# Homo sapiens KRR1, KRR1 small subunit processome component homolog [Q13601] (entries 1 to 226 of 678)

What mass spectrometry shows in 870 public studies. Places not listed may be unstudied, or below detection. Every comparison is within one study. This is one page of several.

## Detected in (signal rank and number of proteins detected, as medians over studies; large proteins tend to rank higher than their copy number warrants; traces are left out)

• PEO1 cells | rank 560 of 6300 (1 study)
• Flp-In T-REx 293 cells | rank 720 of 8300 (1 study)
• RKO cells | rank 690 of 5200 (9 studies, middle half 490 to 1100)
• THP-1 macrophages (Homo sapiens with Vaccinia virus) | rank 840 of 7200 (1 study)
• TIG-3 cells | rank 820 of 6700 (1 study)
• OV231 cells | rank 850 of 7200 (1 study)
• SNU-C5 cells (Homo sapiens with Escherichia coli) | rank 1100 of 9100 (1 study)
• fibroblasts (Homo sapiens with Human betaherpesvirus 5) | rank 960 of 6900 (1 study)
• KM12 cells | rank 950 of 6700 (1 study)
• CHME3 cells | rank 720 of 3800 (1 study)
• NCI-H660 cells | rank 1200 of 9500 (1 study)
• DAOY cells | rank 1000 of 7000 (1 study)
• MEL202 R625G-DEG cells | rank 1100 of 7900 (1 study)
• SNU-C5 cells | rank 1100 of 8000 (1 study)
• ovarian clear cell carcinoma cells | rank 970 of 6100 (1 study)
• KM12C cells | rank 1000 of 6800 (1 study)
• KYSE-270 cells | rank 1200 of 8300 (1 study)
• KM12SM cells | rank 1000 of 6700 (1 study)
• OVCAR-3 cells | rank 1200 of 8700 (2 studies)
• SK-MEL-28 cells | rank 1100 of 7000 (2 studies, 830 to 1400)
• RD cells | rank 1200 of 7700 (2 studies, 800 to 1500)
• NALM-6 cells | rank 1200 of 8100 (1 study)
• MD55A3 cells | rank 1200 of 7700 (1 study)
• embryoid bodies | rank 1200 of 7200 (1 study)
• NCI-H929 cells | rank 1300 of 8500 (1 study)
• NCI-H23 cells | rank 1000 of 5400 (2 studies, 900 to 1100)
• T-ALL cells | rank 1200 of 7500 (1 study)
• colon cancer cells | rank 1100 of 6100 (1 study)
• PSN1 cells | rank 1300 of 8900 (1 study)
• Ishikawa cells | rank 1200 of 6800 (1 study)
• HMC3 cells | rank 1300 of 8100 (2 studies, 1200 to 1400)
• RC-K8 cells | rank 1300 of 7800 (1 study)
• MEG-01 cells | rank 1300 of 7300 (2 studies, 1200 to 1500)
• urothelial cells | rank 1300 of 7500 (1 study)
• OV81.2 cells | rank 1300 of 7200 (1 study)
• OMM2.3 cells | rank 880 of 3300 (1 study)
• MDA-MB-231-LM2 cells | rank 1200 of 5600 (1 study)
• cancer cell lines | rank 1300 of 6900 (2 studies, 1100 to 1500)
• HCT116 cells | rank 1200 of 5400 (32 studies, middle half 830 to 1500)
• N/TERT-1 keratinocytes | rank 1300 of 6900 (1 study)
• RD cells (Homo sapiens with Enterovirus A71) | rank 810 of 2600 (1 study)
• Huh7 cells (Homo sapiens with Poliovirus) | rank 670 of 1800 (1 study)
• HPAC cells | rank 1300 of 6100 (1 study)
• T-REx-293 cells | rank 1400 of 7100 (2 studies, 1000 to 1700)
• SW620 cells | rank 1400 of 6700 (4 studies, 1200 to 2400)
• HT-1080 cells | rank 1400 of 6600 (4 studies, 720 to 1800)
• SK-MEL-239 cells | rank 1100 of 4700 (1 study)
• MIA PaCa-2 cells | rank 1300 of 6100 (9 studies, middle half 1200 to 1500)
• MCF7 and T47D cells | rank 1500 of 7400 (1 study)
• H1299 cells | rank 1400 of 7300 (3 studies, 1300 to 4300)
• OCI-Ly1 cells | rank 1500 of 7900 (1 study)
• SW1990 cells | rank 1400 of 7000 (1 study)
• SW480 cells | rank 1400 of 6700 (8 studies, middle half 1100 to 1500)
• 1BR3-hTERT cells | rank 1500 of 7400 (1 study)
• urothelial cells (Homo sapiens with BK polyomavirus) | rank 1500 of 7500 (1 study)
• SK-MEL-2 cells | rank 1400 of 6600 (1 study)
• intrahepatic cholangiocarcinoma cell lines | rank 900 of 2700 (1 study)
• HT-29 cells | rank 1500 of 7500 (5 studies, 560 to 1800)
• Panc 10.05 cells | rank 1300 of 5500 (1 study)
• cultured breast cell line | rank 1500 of 6900 (1 study)
• Panc-1 cells | rank 1500 of 6600 (5 studies, 980 to 2200)
• T24 cells | rank 1400 of 5700 (3 studies, 1200 to 1800)
• HEK293 cells | rank 1500 of 6800 (37 studies, middle half 1100 to 2100)
• CD8+ CAR-T cells | rank 1500 of 6400 (1 study)
• SKOV3-IP1 cells | rank 1500 of 6300 (1 study)
• low-grade serous ovarian carcinoma cell lines | rank 1400 of 5500 (1 study)
• LNCaP AI cells | rank 1500 of 6700 (1 study)
• D283 Med cells | rank 1800 of 9600 (1 study)
• JeKo-1 cells | rank 1400 of 5500 (1 study)
• SF188 cells | rank 990 of 2800 (1 study)
• LM2 cells | rank 1600 of 7400 (1 study)
• HaCaT cells (Homo sapiens with Human alphaherpesvirus 1) | rank 1400 of 5800 (1 study)
• MCF10A cells | rank 1600 of 6800 (6 studies, 1300 to 2800)
• gastric cancer cell lines | rank 1600 of 7500 (1 study)
• SU.86.86 cells | rank 1700 of 7900 (1 study)
• SEM cells | rank 1700 of 8100 (1 study)
• KCNR cells | rank 1800 of 8700 (1 study)
• neuroblastoma cells | rank 1000 of 2700 (2 studies, 430 to 1600)
• OVSAHO cells | rank 1400 of 5000 (1 study)
• MCF-7 cells | rank 1500 of 6100 (22 studies, middle half 1200 to 1900)
• HEL92.1.7 cells | rank 1500 of 5800 (1 study)
• A375 cells | rank 1500 of 5900 (14 studies, middle half 1300 to 1900)
• CD4+ T cells | rank 1400 of 5200 (4 studies, 700 to 2200)
• SW1463 cells | rank 1800 of 8600 (1 study)
• RH36 cells | rank 1300 of 4300 (1 study)
• OMM2.5 cells | rank 1200 of 3400 (1 study)
• HFFF-TERT fibroblasts (Homo sapiens with Vaccinia virus) | rank 1700 of 6900 (2 studies, 1500 to 1800)
• HFFF-TERT fibroblasts | rank 1700 of 6900 (2 studies, 1500 to 1800)
• pluripotent stem cells | rank 1500 of 5600 (1 study)
• HFFF-TERT fibroblasts (Homo sapiens with human cytomegalovirus) | rank 1500 of 5800 (1 study)
• HaCaT cells | rank 1500 of 5800 (5 studies, 1200 to 2700)
• fibroblasts (Homo sapiens with human cytomegalovirus) | rank 1700 of 6600 (1 study)
• pericytes | rank 1600 of 6500 (1 study)
• CaOV3 cells | rank 1500 of 5000 (1 study)
• cultured cancer cells | rank 1900 of 8300 (1 study)
• Hs 578T cells | rank 1500 of 5600 (2 studies, 1000 to 2100)
• Ramos cells | rank 1400 of 4300 (4 studies, 1100 to 2300)
• iPS cells | rank 1700 of 7100 (2 studies, 1300 to 2100)
• HEK293T cells | rank 1500 of 5500 (41 studies, middle half 1200 to 1900)
• pericytes (Homo sapiens with Severe acute respiratory syndrome coronavirus 2) | rank 1700 of 6500 (1 study)
• EBC-1 cells | rank 1700 of 7100 (1 study)
• KMS-34 cells | rank 1400 of 4700 (1 study)
• OKF6/TERT1 cells | rank 1300 of 4100 (1 study)
• AGS cells | rank 1500 of 5300 (3 studies, 1400 to 1800)
• proximal tubular epithelial cells | rank 1700 of 6400 (1 study)
• pericytes (Homo sapiens with Human immunodeficiency virus 1 with Severe acute respiratory syndrome coronavirus 2) | rank 1700 of 6500 (1 study)
• AMO-1 cells | rank 1300 of 3900 (2 studies, 500 to 2100)
• mobilized peripheral blood CD34+ cells | rank 1900 of 8300 (1 study)
• NCI-H1568 cells | rank 1800 of 7200 (1 study)
• HFF-1 cells | rank 1800 of 7200 (2 studies, 1400 to 2300)
• glioma stem cells | rank 1800 of 7000 (3 studies, 1500 to 2900)
• PC-3 cells | rank 1700 of 6600 (8 studies, middle half 1300 to 2000)
• HEK293 Flp-In cells | rank 2000 of 8400 (1 study)
• SK-MEL-147 cells | rank 1900 of 8000 (1 study)
• A375R cells | rank 1600 of 5600 (1 study)
• Caco-2 cells (Homo sapiens with Severe acute respiratory syndrome coronavirus 2) | rank 1500 of 4900 (3 studies, 1400 to 3700)
• renal proximal tubular epithelial cells | rank 1900 of 7500 (1 study)
• HepG2 cells | rank 1800 of 6700 (17 studies, middle half 1500 to 2300)
• renal proximal tubular epithelial cells (Homo sapiens with BK polyomavirus) | rank 1900 of 7500 (1 study)
• SeAx cells | rank 1300 of 3500 (1 study)
• UT-7 cells | rank 1700 of 5900 (1 study)
• trophectoderm-like cells | rank 2000 of 8600 (1 study)
• NCI-H2030 cells | rank 1600 of 5600 (2 studies, 1400 to 1900)
• A549-ACE2 cells (Homo sapiens with Severe acute respiratory syndrome coronavirus 2) | rank 1700 of 5700 (3 studies, 1500 to 2900)
• THP-1 cells (Homo sapiens with Semliki Forest virus) | rank 1500 of 4900 (1 study)
• giant cell tumor of bone cells | rank 1800 of 7000 (1 study)
• fibroblasts | rank 1900 of 7000 (4 studies, 1000 to 3200)
• embryonic stem cells | rank 1900 of 7100 (6 studies, 1300 to 2900)
• BLM cells | rank 2000 of 7700 (1 study)
• H441 cells | rank 2000 of 7700 (2 studies, 1700 to 2200)
• BT-20 cells | rank 1700 of 6000 (2 studies, 1400 to 2100)
• WM239A cells | rank 1900 of 7200 (1 study)
• A549-ACE2 cells | rank 1700 of 5700 (3 studies, 1600 to 3100)
• foreskin fibroblasts | rank 1900 of 7200 (1 study)
• K562 cells | rank 1800 of 6200 (19 studies, middle half 1400 to 2100)
• Merkel cell carcinoma xenograft tumor (Homo sapiens with Mus musculus) | rank 2300 of 11000 (1 study)
• RCC4 cells | rank 1800 of 6300 (1 study)
• THP-1 macrophages | rank 1700 of 5500 (7 studies, 720 to 2300)
• PLB-985 cells | rank 1700 of 5900 (1 study)
• GP2d cells | rank 1800 of 6200 (1 study)
• Flp-In 293 cells | rank 2000 of 7700 (1 study)
• HD-MB03 cells | rank 1500 of 4300 (2 studies, 1200 to 1800)
• cholangiocytes | rank 2000 of 7500 (1 study)
• epidermis | rank 1200 of 2600 (1 study)
• SCC13 cells | rank 1500 of 4400 (1 study)
• LS174T cells | rank 1600 of 4700 (2 studies, 970 to 2200)
• JHOC-5 cells | rank 1900 of 6900 (2 studies, 1600 to 2100)
• 1321N1 cells | rank 2400 of 11000 (1 study)
• iPSC-derived endothelial cells | rank 1900 of 6700 (1 study)
• CD4+CCR6+ T cells | rank 1600 of 5000 (1 study)
• HFFF2 cells (Homo sapiens with Human betaherpesvirus 5) | rank 1900 of 6800 (1 study)
• SNU-423 cells | rank 1900 of 6600 (1 study)
• triple-negative breast cancer cells | rank 1100 of 2300 (1 study)
• NB4 cells | rank 1600 of 4900 (2 studies, 1600 to 1700)
• A2780 cells | rank 2000 of 7300 (3 studies, 1600 to 2800)
• MOLM-13 cells | rank 1800 of 5800 (3 studies, 1100 to 2000)
• U-87 MG cells | rank 2100 of 7900 (2 studies)
• dermal microvascular endothelial cells | rank 1900 of 6700 (2 studies, 1800 to 2000)
• Huh7 cells | rank 2000 of 7300 (10 studies, middle half 1500 to 2600)
• SK-BR-3 cells | rank 1800 of 5700 (2 studies, 1500 to 2000)
• SH-SY5Y cells | rank 2000 of 7500 (11 studies, middle half 1800 to 2300)
• SiHa cells (Homo sapiens with Human papillomavirus type 16) | rank 1500 of 3900 (1 study)
• SK-N-BE(2) cells (Homo sapiens with Human alphaherpesvirus 3) | rank 1800 of 5600 (1 study)
• colorectal cancer organoids | rank 1900 of 6200 (1 study)
• MDA-MB-231 cells | rank 1600 of 4800 (32 studies, middle half 1300 to 2100)
• HPAF-II cells | rank 1700 of 4900 (1 study)
• SW480 and SW620 cells | rank 1400 of 3700 (1 study)
• THP-1 cells | rank 1700 of 4800 (17 studies, middle half 1300 to 2000)
• HL-60 cells | rank 1800 of 5500 (4 studies, 980 to 2200)
• skin tumor | rank 1900 of 6500 (1 study)
• LS180 cells | rank 2500 of 11000 (1 study)
• B cells | rank 1700 of 4900 (2 studies)
• Jurkat cells | rank 1900 of 6500 (13 studies, middle half 1600 to 2500)
• naive T cells | rank 1800 of 5400 (1 study)
• monocyte-derived macrophages | rank 1800 of 5500 (2 studies, 840 to 2800)
• induced pluripotent stem cells | rank 2100 of 7700 (14 studies, middle half 1600 to 2900)
• mesenchymal stem cells | rank 2000 of 6900 (2 studies, 1400 to 2600)
• MAST109 cells | rank 2300 of 8700 (1 study)
• astrocytes (Homo sapiens with Human immunodeficiency virus 1 with Severe acute respiratory syndrome coronavirus 2) | rank 1800 of 5600 (1 study)
• endothelial colony forming cells | rank 2200 of 8300 (1 study)
• osteosarcoma cells | rank 2100 of 7100 (1 study)
• ES-2 cells | rank 1700 of 4800 (1 study)
• U1 cells (Homo sapiens with Human immunodeficiency virus 1) | rank 2000 of 6400 (1 study)
• LPS141 cells | rank 2000 of 6600 (1 study)
• A549 cells | rank 2000 of 6500 (24 studies, middle half 1600 to 2600)
• tumor pericytes | rank 1800 of 5600 (1 study)
• Hep3B2.1-7 cells | rank 2000 of 6600 (1 study)
• CD34+ hematopoietic stem/progenitor cells | rank 2100 of 7000 (1 study)
• DU145 cells | rank 2000 of 6200 (2 studies, 1900 to 2000)
• NCI-H1975 cells | rank 2200 of 7900 (1 study)
• A549 cells (Homo sapiens with Influenza A virus) | rank 2100 of 7100 (4 studies, 1800 to 2600)
• PC-3 and PC-3M cells | rank 1300 of 2600 (1 study)
• SUM159PT cells | rank 1900 of 5600 (5 studies, 1200 to 2800)
• 293T cells | rank 1800 of 5400 (2 studies, 1500 to 2200)
• 451Lu cells | rank 1600 of 4000 (1 study)
• 22Rv1 cells | rank 1800 of 5100 (8 studies, middle half 1600 to 2300)
• iPSC-derived microglia | rank 2100 of 6700 (2 studies, 1300 to 2800)
• iPSC-derived cardiac cells | rank 2100 of 6800 (1 study)
• A549 cells (Homo sapiens with Simian adenovirus Y25 with Severe acute respiratory syndrome coronavirus 2) | rank 2000 of 6400 (1 study)
• RPMI-8226 cells | rank 2000 of 6200 (2 studies, 1600 to 2400)
• 293T cells (Homo sapiens with Severe acute respiratory syndrome coronavirus 2) | rank 2200 of 7600 (1 study)
• OE33 cells | rank 1700 of 4600 (2 studies, 1300 to 2100)
• BT-474 cells | rank 2000 of 5800 (4 studies, 1500 to 2100)
• kidney tubular epithelial cells | rank 2500 of 9200 (1 study)
• Huh7 cells (Homo sapiens with Zika virus) | rank 1100 of 1800 (1 study)
• GAMG cells | rank 2100 of 7000 (2 studies, 1800 to 2500)
• fibroblasts (Homo sapiens with Murine respirovirus) | rank 2200 of 7300 (1 study)
• MO3.13 cells | rank 1300 of 2400 (2 studies, 650 to 1900)
• glioblastoma cells | rank 2200 of 7200 (3 studies, 1800 to 5700)
• Ewing sarcoma xenograft tumors (Homo sapiens with Mus musculus) | rank 1900 of 5600 (1 study)
• SCC-25 cells | rank 1500 of 3300 (1 study)
• PNT1A cells | rank 1900 of 5300 (1 study)
• A1847 cells | rank 1700 of 4400 (1 study)
• U937 cells | rank 1900 of 5400 (6 studies, 1400 to 2500)
• LUHMES cells | rank 1800 of 4700 (2 studies, 1700 to 1900)
• QBI-293 cells | rank 2200 of 7000 (1 study)
• MDA-MB-468 cells | rank 2100 of 6200 (4 studies, 1600 to 2500)
• astrocytes (Homo sapiens with Severe acute respiratory syndrome coronavirus 2) | rank 2000 of 5600 (1 study)
• RS4;11 cells | rank 2000 of 5800 (1 study)
• HAP1 cells | rank 2200 of 7100 (11 studies, middle half 1700 to 2500)
• MV4-11 cells | rank 2200 of 6700 (5 studies, 1200 to 2900)
• JJN-3 cells | rank 2400 of 8400 (1 study)
• lymphoma cell lines | rank 2500 of 9100 (1 study)
• SIG-M5 cells | rank 2000 of 5800 (1 study)
• OCI cells | rank 1400 of 2900 (1 study)
• peripheral blood AML blasts | rank 2000 of 5500 (1 study)